Title: I79_005199 (Sec1 family domain-containing protein 1), Cricetulus griseus

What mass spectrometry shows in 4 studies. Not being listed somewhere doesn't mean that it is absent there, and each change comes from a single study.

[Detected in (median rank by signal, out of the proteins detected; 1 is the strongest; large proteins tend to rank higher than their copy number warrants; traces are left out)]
* CHO-K1GS cells — #850 of 4700 (1 study)
* CHO-K1 cells — #1100 of 4400 (3 studies, 830 to 1700)

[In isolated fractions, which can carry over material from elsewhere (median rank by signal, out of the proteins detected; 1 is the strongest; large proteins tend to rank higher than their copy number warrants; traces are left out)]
* CHO cells, subcellular fractions pooled — #870 of 4600 (1 study)